**Nucleoside diphosphate kinase (NME3) in Gallus gallus [R4GM98]**

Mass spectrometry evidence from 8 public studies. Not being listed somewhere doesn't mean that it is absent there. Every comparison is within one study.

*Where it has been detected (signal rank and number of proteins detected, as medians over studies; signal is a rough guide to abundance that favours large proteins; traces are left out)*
• brain; #950 of 6300 (1 study)
• liver; #990 of 5300 (1 study)
• embryonic fibroblasts; #920 of 2300 (1 study)
• DT40 cells; #2200 of 6100 (1 study)
• midbrain; #3300 of 5800 (1 study)
• bursa of Fabricius (Gallus gallus with Reticuloendotheliosis virus); #3300 of 5600 (1 study)

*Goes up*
• chondrogenic micromass cultures from chicken embryonic limb bud chondroprogenitor cells | day 6 vs day 1 of chondrogenic culture | 1.5× (n=3)

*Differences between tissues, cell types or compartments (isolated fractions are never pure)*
• Gallus gallus embryo cells | migrasomes (collagen) vs cell body | 2.2× higher (n=3)
• Gallus gallus embryo cells | migrasomes (trypsin) vs cell body | 2.1× higher (n=2)